**Iqsec3, IQ motif and SEC7 domain-containing protein 3, Rattus norvegicus**

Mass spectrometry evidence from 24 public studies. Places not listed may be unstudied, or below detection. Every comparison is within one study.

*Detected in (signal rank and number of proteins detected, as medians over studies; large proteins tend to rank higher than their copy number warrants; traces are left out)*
lateral septum  no. 650 of 3800 (1 study)
lung  no. 1300 of 2700 (1 study)
frontal cortex  no. 2100 of 6700 (1 study)
medial prefrontal cortex  no. 1700 of 4500 (1 study)
hippocampus  no. 1800 of 4800 (7 studies, 450 to 2800)
cerebellar white matter  no. 1900 of 4900 (1 study)
medial amygdala  no. 2000 of 4500 (1 study)
brain  no. 1800 of 3300 (5 studies, 1300 to 3100)
nucleus accumbens  no. 2700 of 5900 (2 studies, 2400 to 3100)
cerebellum molecular layer  no. 2700 of 5100 (1 study)
neurointermediate lobe of pituitary  no. 3300 of 7400 (2 studies, 3100 to 3600)
cerebral cortex  no. 2400 of 3900 (1 study)
spinal cord  no. 3200 of 6200 (3 studies, 1400 to 3700)

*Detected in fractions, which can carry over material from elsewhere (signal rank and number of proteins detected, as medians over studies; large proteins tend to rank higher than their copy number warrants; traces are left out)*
frontal cortex, synaptosomes  no. 1800 of 6700 (1 study)

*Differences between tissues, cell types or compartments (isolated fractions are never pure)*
Rattus norvegicus brain; synaptic vesicle fraction vs synaptosome fraction: 1.8x lower (n=3)
Rattus norvegicus; kidney vs lung: 3.8x lower (n=8, technical repeats)
Rattus norvegicus; testis vs liver, both fresh frozen: 2.9x lower (n=4)